Bos taurus AKAP12 A-kinase anchoring protein 12 [A0A3Q1MSB2]

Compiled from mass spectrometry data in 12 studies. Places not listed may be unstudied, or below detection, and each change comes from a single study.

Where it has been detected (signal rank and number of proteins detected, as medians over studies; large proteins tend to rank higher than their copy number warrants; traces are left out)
testis — #16 of 4400 (1 study)
arcuate nucleus — #45 of 4300 (1 study)
MDBK cells — #140 of 3100 (1 study)
MDBK cells (Bos taurus with Caprine alphaherpesvirus 1) — #160 of 3100 (1 study)
blastocyst — #180 of 2200 (2 studies, 73 to 290)
kidney — #390 of 5200 (1 study)
anterior pituitary — #550 of 3800 (1 study)
cerebral cortex — #530 of 1200 (1 study)
corpus luteum — #880 of 1700 (1 study)
4-6 cell embryo — #1000 of 1600 (1 study)
8-12 cell embryo — #1100 of 1600 (1 study)
myoblasts — #2800 of 4800 (1 study)

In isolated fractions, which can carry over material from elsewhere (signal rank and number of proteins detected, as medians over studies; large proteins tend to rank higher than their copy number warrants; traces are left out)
ovarian medulla, decellularized extracellular matrix — #410 of 2200 (1 study)
ovarian cortex, decellularized extracellular matrix — #490 of 1900 (1 study)

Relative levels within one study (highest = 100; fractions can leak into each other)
blastocyst 100, 4-6 cell embryo 8, 8-12 cell embryo 7
ovarian medulla decellularized extracellular matrix 100, ovarian cortex decellularized extracellular matrix 90, endometrium decellularized extracellular matrix 39, oviduct decellularized extracellular matrix 22

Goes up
corpus luteum of German Fleckvieh dairy cows | estrous cycle day 8-12 vs day 5-7 | 13× (n=8)
pools of 4 in vivo-developed embryos from Holstein donor cows | blastocyst vs 8-12 cell stage | quantified only in blastocyst (n=4)
primary bovine myoblast lines derived from skeletal muscle and expanded in culture | conventional differentiation medium vs undifferentiated myoblasts in myoblast medium | 5.2× (n=2)

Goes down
anterior pituitary gland of 21-week-old Angus heifer calves | high plane of nutrition vs moderate plane of nutrition | 1.7× (n=12)